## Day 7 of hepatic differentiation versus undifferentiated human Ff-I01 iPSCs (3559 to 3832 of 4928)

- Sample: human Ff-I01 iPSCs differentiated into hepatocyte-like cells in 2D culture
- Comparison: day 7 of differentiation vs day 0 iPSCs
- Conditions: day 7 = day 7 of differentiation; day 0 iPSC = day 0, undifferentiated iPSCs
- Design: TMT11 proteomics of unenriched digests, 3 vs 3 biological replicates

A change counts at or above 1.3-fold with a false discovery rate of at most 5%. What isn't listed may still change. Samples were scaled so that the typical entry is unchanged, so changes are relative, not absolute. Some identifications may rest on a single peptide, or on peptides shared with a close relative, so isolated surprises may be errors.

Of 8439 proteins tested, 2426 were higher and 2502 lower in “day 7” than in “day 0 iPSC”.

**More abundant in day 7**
Gene,Accession,Name,Fold
FKBP8,J3KQ73,Peptidyl-prolyl cis-trans isomerase FKBP8,1.6×
PIP4K2C,Q8TBX8,Phosphatidylinositol 5-phosphate 4-kinase type-2 gamma,1.6×
TIMM22,Q9Y584,Mitochondrial import inner membrane translocase subunit Tim22,1.6×
MESD,Q14696,LRP chaperone MESD,1.6×
EPC2,Q52LR7,Enhancer of polycomb homolog 2,1.6×
TPP1,O14773,Tripeptidyl-peptidase 1,1.6×
GORASP2,Q9H8Y8,Golgi reassembly-stacking protein 2,1.6×
FNDC3A,Q9Y2H6,Fibronectin type-III domain-containing protein 3A,1.6×
EME1,Q96AY2,Structure-specific endonuclease subunit EME1,1.6×
WDR5,P61964,WD repeat-containing protein 5,1.6×
CLCN7,P51798,H(+)/Cl(-) exchange transporter 7,1.6×
CADM4,Q8NFZ8,Cell adhesion molecule 4,1.6×
NDUFA8,P51970,NADH dehydrogenase [ubiquinone] 1 alpha subcomplex subunit 8,1.6×
BRD1,O95696,Bromodomain-containing protein 1,1.6×
ZC3H18,E7ERS3,Zinc finger CCCH domain-containing protein 18,1.6×
TXNDC15,B4DS52,Thioredoxin domain-containing protein 15,1.6×
EFNB1,P98172,Ephrin-B1,1.6×
TMT1B,Q6UX53,Thiol S-methyltransferase TMT1B,1.6×
SNX11,Q9Y5W9,Sorting nexin-11,1.6×
MATR3,A8MXP9,Matrin-3,1.6×
GTF2H1,P32780,General transcription factor IIH subunit 1,1.6×
GNAQ,P50148,Guanine nucleotide-binding protein G(q) subunit alpha,1.6×
HNRNPDL,O14979,Heterogeneous nuclear ribonucleoprotein D-like,1.6×
ABCB8,Q9NUT2,Mitochondrial potassium channel ATP-binding subunit,1.6×
EPC1,Q9H2F5,Enhancer of polycomb homolog 1,1.6×
GOPC,F5H1Y4,Golgi-associated PDZ and coiled-coil motif-containing protein,1.6×
RMDN1,Q96DB5,Regulator of microtubule dynamics protein 1,1.6×
TRIM39,Q9HCM9,E3 ubiquitin-protein ligase TRIM39,1.6×
CLCN3,P51790,H(+)/Cl(-) exchange transporter 3,1.6×
REEP1,F5H7Z9,Receptor expression-enhancing protein,1.6×
TMEM179B,Q7Z7N9,Transmembrane protein 179B,1.6×
RAB14,P61106,Ras-related protein Rab-14,1.6×
SNRNP35,Q16560,U11/U12 small nuclear ribonucleoprotein 35 kDa protein,1.6×
AKAP8,O43823,A-kinase anchor protein 8,1.6×
OTUD3,Q5T2D3,OTU domain-containing protein 3,1.6×
CHD3,Q12873,Chromodomain-helicase-DNA-binding protein 3,1.6×
RBM12B,Q8IXT5,RNA-binding protein 12B,1.6×
FGFR1OP2,Q9NVK5,FGFR1 oncogene partner 2,1.6×
CWC15,Q9P013,Spliceosome-associated protein CWC15 homolog,1.6×
HNRNPD,Q14103,Heterogeneous nuclear ribonucleoprotein D0,1.6×
MRPS31,Q92665,Small ribosomal subunit protein mS31,1.6×
JTB,O76095,Protein JTB,1.6×
GSTK1,Q9Y2Q3,Glutathione S-transferase kappa 1,1.6×
INPP4A,F5H860,"Type I inositol 3,4-bisphosphate 4-phosphatase",1.6×
RAP2C,Q9Y3L5,Ras-related protein Rap-2c,1.6×
TMED7,Q9Y3B3,Transmembrane emp24 domain-containing protein 7,1.6×
RAB32,Q13637,Ras-related protein Rab-32,1.6×
SCP2,P22307,Sterol carrier protein 2,1.6×
EXD2,Q9NVH0,Exonuclease 3'-5' domain-containing protein 2,1.6×
LAMP1,P11279,Lysosome-associated membrane glycoprotein 1,1.6×
APH1A,Q96BI3,Gamma-secretase subunit APH-1A,1.6×
HABP2,Q14520,Factor VII-activating protease,1.6×
ZBED2,Q9BTP6,Zinc finger BED domain-containing protein 2,1.6×
CTAGE5,G3V599,cTAGE family member 5,1.6×
HNRNPA3,P51991,Heterogeneous nuclear ribonucleoprotein A3,1.6×
SLC15A4,Q8N697,Solute carrier family 15 member 4,1.6×
RRAGA,Q7L523,Ras-related GTP-binding protein A,1.6×
BRPF3,Q9ULD4,Bromodomain and PHD finger-containing protein 3,1.6×
ALG6,A2A2G4,"Dolichyl pyrophosphate Man9GlcNAc2 alpha-1,3-glucosyltransferase",1.6×
ZNF740,Q8NDX6,Zinc finger protein 740,1.6×
RENBP,A6NKZ2,N-acylglucosamine 2-epimerase,1.6×
BCLAF1,Q9NYF8,Bcl-2-associated transcription factor 1,1.6×
WDR55,Q9H6Y2,WD repeat-containing protein 55,1.6×
FLOT2,Q14254,Flotillin-2,1.6×
TIMM50,Q3ZCQ8,Mitochondrial import inner membrane translocase subunit TIM50,1.6×
COL4A1,P02462,Collagen alpha-1(IV) chain,1.6×
POLB,P06746,DNA polymerase beta,1.6×
SIPA1L2,Q9P2F8,Signal-induced proliferation-associated 1-like protein 2,1.6×
NSD3,Q9BZ95,Histone-lysine N-methyltransferase NSD3,1.6×
PATZ1,Q9HBE1,"POZ-, AT hook-, and zinc finger-containing protein 1",1.6×
PHF10,Q8WUB8,PHD finger protein 10,1.6×
RHBDF2,Q6PJF5,Inactive rhomboid protein 2,1.6×
ACTC1,P68032,"Actin, alpha cardiac muscle 1",1.6×
CNNM3,Q8NE01,Metal transporter CNNM3,1.6×
CHMP6,I3L4A1,Charged multivesicular body protein 6,1.6×
CPSF4,O95639,Cleavage and polyadenylation specificity factor subunit 4,1.6×
SNRNP27,Q8WVK2,U4/U6.U5 small nuclear ribonucleoprotein 27 kDa protein,1.6×
CDYL,Q9Y232,Chromodomain Y-like protein,1.6×
PXMP2,Q9NR77,Peroxisomal membrane protein 2,1.6×
RBM26,Q5T8P6,RNA-binding protein 26,1.6×
PRPF40A,O75400,Pre-mRNA-processing factor 40 homolog A,1.6×
FUS,H3BPE7,RNA-binding protein FUS,1.6×
STX7,O15400,Syntaxin-7,1.6×
RNPS1,H3BMM9,RNA-binding protein with serine-rich domain 1,1.6×
HNRNPC,P07910,Heterogeneous nuclear ribonucleoproteins C1/C2,1.6×
NDC1,Q9BTX1,Nucleoporin NDC1,1.6×
SRSF1,J3KTL2,Serine/arginine-rich splicing factor 1,1.6×
TM9SF3,Q9HD45,Transmembrane 9 superfamily member 3,1.6×
H7C417,H7C417,CRAL-TRIO domain-containing protein,1.6×
WTAP,Q15007,Pre-mRNA-splicing regulator WTAP,1.6×
VTI1B,Q9UEU0,Vesicle transport through interaction with t-SNAREs homolog 1B,1.6×
CHD6,Q8TD26,Chromodomain-helicase-DNA-binding protein 6,1.6×
OTUD5,Q96G74,OTU domain-containing protein 5,1.6×
SENP2,J3KQD2,Sentrin-specific protease 2,1.6×
TAF1C,F5H647,TATA box-binding protein-associated factor RNA polymerase I subunit C,1.6×
PIP4P1,Q86T03,"Type 1 phosphatidylinositol 4,5-bisphosphate 4-phosphatase",1.6×
STK38,Q15208,Serine/threonine-protein kinase 38,1.6×
DDX23,Q9BUQ8,Probable ATP-dependent RNA helicase DDX23,1.6×
ACBD3,Q9H3P7,Golgi resident protein GCP60,1.6×
RAB2B,Q8WUD1,Ras-related protein Rab-2B,1.6×
HNRNPL,P14866,Heterogeneous nuclear ribonucleoprotein L,1.6×
TADA1,Q96BN2,Transcriptional adapter 1,1.6×
COG1,Q8WTW3,Conserved oligomeric Golgi complex subunit 1,1.6×
BRD3,Q15059,Bromodomain-containing protein 3,1.6×
OPA3,Q9H6K4,Optic atrophy 3 protein,1.6×
CNIH4,A6NLH6,Protein cornichon homolog 4,1.6×
HNRNPM,P52272,Heterogeneous nuclear ribonucleoprotein M,1.6×
SYNGR2,O43760,Synaptogyrin-2,1.6×
ZSCAN25,Q6NSZ9,Zinc finger and SCAN domain-containing protein 25,1.6×
CTNNA1,P35221,Catenin alpha-1,1.6×
FRMD8,Q9BZ67,FERM domain-containing protein 8,1.6×
UQCRH,P07919,"Cytochrome b-c1 complex subunit 6, mitochondrial",1.6×
ARPC3,O15145,Actin-related protein 2/3 complex subunit 3,1.6×
TCF20,Q9UGU0,Transcription factor 20,1.6×
SPPL2B,Q8TCT7,Signal peptide peptidase-like 2B,1.6×
PNN,Q9H307,Pinin,1.6×
LRWD1,Q9UFC0,Leucine-rich repeat and WD repeat-containing protein 1,1.6×
MORC2,Q9Y6X9,ATPase MORC2,1.6×
ZC3H14,Q6PJT7,Zinc finger CCCH domain-containing protein 14,1.6×
GLUD1,P00367,"Glutamate dehydrogenase 1, mitochondrial",1.6×
RASA2,Q15283,Ras GTPase-activating protein 2,1.6×
TMEM106B,Q9NUM4,Transmembrane protein 106B,1.6×
TIMM10B,Q9Y5J6,Mitochondrial import inner membrane translocase subunit Tim10 B,1.6×
GFER,P55789,FAD-linked sulfhydryl oxidase ALR,1.6×
RCN2,Q14257,Reticulocalbin-2,1.6×
CYC1,P08574,"Cytochrome c1, heme protein, mitochondrial",1.6×
PTPRG,P23470,Receptor-type tyrosine-protein phosphatase gamma,1.6×
GNPAT,O15228,Dihydroxyacetone phosphate acyltransferase,1.6×
ACTR6,G3V1Y1,Actin-related protein 6,1.6×
DAB1,O75553,Disabled homolog 1,1.6×
KANK2,Q63ZY3,KN motif and ankyrin repeat domain-containing protein 2,1.6×
MED17,Q9NVC6,Mediator of RNA polymerase II transcription subunit 17,1.6×
BIN3,Q9NQY0,Bridging integrator 3,1.6×
ING1,Q9UK53,Inhibitor of growth protein 1,1.6×
ATP5PO,P48047,"ATP synthase peripheral stalk subunit OSCP, mitochondrial",1.6×
SLC26A2,P50443,Sulfate transporter,1.6×
MSL2,Q9HCI7,E3 ubiquitin-protein ligase MSL2,1.6×

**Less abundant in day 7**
Gene,Accession,Description,Fold
MTAP,B4DUC8,S-methyl-5-thioadenosine phosphorylase,1.7×
CYCS,C9JFR7,Cytochrome c,1.7×
MORC3,Q14149,MORC family CW-type zinc finger protein 3,1.7×
TRIP6,Q15654,Thyroid receptor-interacting protein 6,1.7×
ZC3H7A,Q8IWR0,Zinc finger CCCH domain-containing protein 7A,1.7×
SENP6,E7EQN6,Sentrin-specific protease 6,1.7×
TBC1D7,Q9P0N9,TBC1 domain family member 7,1.7×
L1TD1,Q5T7N2,LINE-1 type transposase domain-containing protein 1,1.7×
WDR59,Q6PJI9,GATOR2 complex protein WDR59,1.7×
GSK3B,P49841,Glycogen synthase kinase-3 beta,1.7×
COPS7B,J3KQ34,COP9 signalosome complex subunit 7b,1.7×
RHEB,Q15382,GTP-binding protein Rheb,1.7×
CDKN2AIPNL,Q96HQ2,CDKN2AIP N-terminal-like protein,1.7×
IKBKB,O14920,Inhibitor of nuclear factor kappa-B kinase subunit beta,1.7×
WRAP73,Q9P2S5,WD repeat-containing protein WRAP73,1.7×
THG1L,Q9NWX6,Probable tRNA(His) guanylyltransferase,1.7×
TBRG4,Q969Z0,FAST kinase domain-containing protein 4,1.7×
GORAB,Q5T7V8,RAB6-interacting golgin,1.6×
DCUN1D1,Q96GG9,DCN1-like protein 1,1.6×
C11orf54,Q9H0W9,Ester hydrolase C11orf54,1.6×
MND1,Q9BWT6,Meiotic nuclear division protein 1 homolog,1.6×
OTUD4,G3V0I6,OTU domain-containing protein 4,1.6×
SIRT1,Q96EB6,NAD-dependent protein deacetylase sirtuin-1,1.6×
CD9,A6NNI4,Tetraspanin,1.6×
ALDH16A1,Q8IZ83,Aldehyde dehydrogenase family 16 member A1,1.6×
GMPPB,Q9Y5P6,Mannose-1-phosphate guanylyltransferase catalytic subunit beta,1.6×
TTC5,Q8N0Z6,Tetratricopeptide repeat protein 5,1.6×
LYPLAL1,Q5VWZ2,Lysophospholipase-like protein 1,1.6×
CMSS1,Q9BQ75,Protein CMSS1,1.6×
MZT1,Q08AG7,Mitotic-spindle organizing protein 1,1.6×
TUBB4B,P68371,Tubulin beta-4B chain,1.6×
CHMP2A,O43633,Charged multivesicular body protein 2a,1.6×
G3BP2,Q9UN86,Ras GTPase-activating protein-binding protein 2,1.6×
TAX1BP3,O14907,Tax1-binding protein 3,1.6×
VCPIP1,Q96JH7,Deubiquitinating protein VCPIP1,1.6×
MAP1LC3B,H3BTL1,Microtubule-associated proteins 1A/1B light chain 3B,1.6×
PAFAH1B2,P68402,Platelet-activating factor acetylhydrolase IB subunit alpha2,1.6×
COPS7A,Q9UBW8,COP9 signalosome complex subunit 7a,1.6×
TRAPPC4,Q9Y296,Trafficking protein particle complex subunit 4,1.6×
CDK2,G3V5T9,Cyclin-dependent kinase 2,1.6×
DMXL1,Q9Y485,DmX-like protein 1,1.6×
STAMBP,O95630,STAM-binding protein,1.6×
ARMC8,A8MTG8,Armadillo repeat-containing protein 8,1.6×
NUSAP1,Q9BXS6,Nucleolar and spindle-associated protein 1,1.6×
AP3M1,Q9Y2T2,AP-3 complex subunit mu-1,1.6×
SYNE2,Q8WXH0,Nesprin-2,1.6×
HAT1,O14929,Histone acetyltransferase type B catalytic subunit,1.6×
DYNC2I1,Q8WVS4,Cytoplasmic dynein 2 intermediate chain 1,1.6×
TLE1,Q04724,Transducin-like enhancer protein 1,1.6×
CLINT1,Q14677,Clathrin interactor 1,1.6×
KIFBP,Q96EK5,KIF-binding protein,1.6×
NMD3,C9JA08,60S ribosomal export protein NMD3,1.6×
CDCA5,B5MBX0,Sororin,1.6×
SESTD1,Q86VW0,SEC14 domain and spectrin repeat-containing protein 1,1.6×
HAUS5,O94927,HAUS augmin-like complex subunit 5,1.6×
EGFR,P00533,Epidermal growth factor receptor,1.6×
DNAJA2,O60884,DnaJ homolog subfamily A member 2,1.6×
TPD52L2,O43399,Tumor protein D54,1.6×
RPS6KB1,P23443,Ribosomal protein S6 kinase beta-1,1.6×
KTI12,Q96EK9,Protein KTI12 homolog,1.6×
TBC1D23,Q9NUY8,TBC1 domain family member 23,1.6×
STK26,Q8NBY1,Serine/threonine-protein kinase 26,1.6×
PSMB2,P49721,Proteasome subunit beta type-2,1.6×
POLI,J3KSW2,DNA polymerase iota,1.6×
ASAP3,Q8TDY4,"Arf-GAP with SH3 domain, ANK repeat and PH domain-containing protein 3",1.6×
PCBP1,Q15365,Poly(rC)-binding protein 1,1.6×
MYCBP2,J3KPZ3,E3 ubiquitin-protein ligase MYCBP2,1.6×
TRIM65,Q6PJ69,E3 ubiquitin-protein ligase TRIM65,1.6×
CYTH2,J3KQA6,Cytohesin-2,1.6×
MKLN1,Q9UL63,Muskelin,1.6×
ALKBH4,Q9NXW9,Alpha-ketoglutarate-dependent dioxygenase alkB homolog 4,1.6×
MAP4K4,G5E948,Mitogen-activated protein kinase kinase kinase kinase 4,1.6×
PELO,Q9BRX2,Protein pelota homolog,1.6×
C14orf119,Q9NWQ9,Uncharacterized protein C14orf119,1.6×
SOD1,P00441,Superoxide dismutase [Cu-Zn],1.6×
MAEA,B4DQT1,Macrophage erythroblast attacher,1.6×
RPS27A,P62979,Ubiquitin-ribosomal protein eS31 fusion protein,1.6×
RPS6KA3,F5GYC4,Ribosomal protein S6 kinase alpha-3,1.6×
SEC24A,O95486,Protein transport protein Sec24A,1.6×
MIF,P14174,Macrophage migration inhibitory factor,1.6×
COPS6,E7EM64,COP9 signalosome complex subunit 6,1.6×
TRAPPC8,J3QQJ5,Trafficking protein particle complex subunit 8,1.6×
LCMT1,Q9UIC8,Leucine carboxyl methyltransferase 1,1.6×
RNF14,Q9UBS8,E3 ubiquitin-protein ligase RNF14,1.6×
OSBPL11,Q9BXB4,Oxysterol-binding protein-related protein 11,1.6×
TNPO1,Q92973,Transportin-1,1.6×
TWF2,Q6IBS0,Twinfilin-2,1.6×
PUS7L,Q9H0K6,Pseudouridylate synthase PUS7L,1.6×
EFL1,Q7Z2Z2,Elongation factor-like GTPase 1,1.6×
WASF2,Q9Y6W5,Actin-binding protein WASF2,1.6×
TRAPPC11,Q7Z392,Trafficking protein particle complex subunit 11,1.6×
FGD4,F8VWL3,"FYVE, RhoGEF and PH domain-containing protein 4",1.6×
DTX3,F8VUZ4,Probable E3 ubiquitin-protein ligase DTX3,1.6×
TRIM5,Q9C035,Tripartite motif-containing protein 5,1.6×
GK,P32189,Glycerol kinase,1.6×
TRAPPC13,F5GXC3,Trafficking protein particle complex subunit 13,1.6×
PRR5-ARHGAP8,B1AHC4,Rho GTPase-activating protein 8,1.6×
FAM193A,P78312,Protein FAM193A,1.6×
ASAP1,Q9ULH1,"Arf-GAP with SH3 domain, ANK repeat and PH domain-containing protein 1",1.6×
HAPSTR1,Q14CZ0,HUWE1-associated protein modifying stress responses 1,1.6×
UBA1,P22314,Ubiquitin-like modifier-activating enzyme 1,1.6×
FBXO30,Q8TB52,F-box only protein 30,1.6×
SRPK2,P78362,SRSF protein kinase 2,1.6×
RAD23A,P54725,UV excision repair protein RAD23 homolog A,1.6×
GSR,P00390,"Glutathione reductase, mitochondrial",1.6×
KIF14,Q15058,Kinesin-like protein KIF14,1.6×
DHX57,Q6P158,Putative ATP-dependent RNA helicase DHX57,1.6×
AP4B1,Q9Y6B7,AP-4 complex subunit beta-1,1.6×
POLR2H,C9JLU1,"DNA-directed RNA polymerases I, II, and III subunit RPABC3",1.6×
ABCF2,Q9UG63,ATP-binding cassette sub-family F member 2,1.6×
PHKA2,P46019,"Phosphorylase b kinase regulatory subunit alpha, liver isoform",1.6×
BABAM1,J3KQS6,BRISC and BRCA1-A complex member 1,1.6×
EIF1AD,Q8N9N8,Probable RNA-binding protein EIF1AD,1.6×
ABCF3,Q9NUQ8,ATP-binding cassette sub-family F member 3,1.6×
HPS3,Q969F9,BLOC-2 complex member HPS3,1.6×
ARAF,P10398,Serine/threonine-protein kinase A-Raf,1.6×
IFT22,Q9H7X7,Intraflagellar transport protein 22 homolog,1.6×
DGLUCY,Q7Z3D6,"D-glutamate cyclase, mitochondrial",1.6×
PGLS,O95336,6-phosphogluconolactonase,1.6×
NT5DC1,Q5TFE4,5'-nucleotidase domain-containing protein 1,1.6×
DMAC2L,Q99766,"ATP synthase subunit s, mitochondrial",1.6×
COPS4,Q9BT78,COP9 signalosome complex subunit 4,1.6×
ANK3,Q12955,Ankyrin-3,1.6×
AIP,O00170,AH receptor-interacting protein,1.6×
PGM3,O95394,Phosphoacetylglucosamine mutase,1.6×
USP34,Q70CQ2,Ubiquitin carboxyl-terminal hydrolase 34,1.6×
KIAA0319L,Q8IZA0,Dyslexia-associated protein KIAA0319-like protein,1.6×
TRMT112,Q9UI30,Multifunctional methyltransferase subunit TRM112-like protein,1.6×
UROD,P06132,Uroporphyrinogen decarboxylase,1.6×
UBXN7,O94888,UBX domain-containing protein 7,1.6×
LAMB2,P55268,Laminin subunit beta-2,1.6×
SET,Q01105,Protein SET,1.6×
MYD88,H0Y4G9,Myeloid differentiation primary response protein MyD88,1.6×
TPI1,P60174,Triosephosphate isomerase,1.6×
ATG16L1,Q676U5,Autophagy-related protein 16-1,1.6×
TBCB,Q99426,Tubulin-folding cofactor B,1.6×
DARS1,P14868,"Aspartate--tRNA ligase, cytoplasmic",1.6×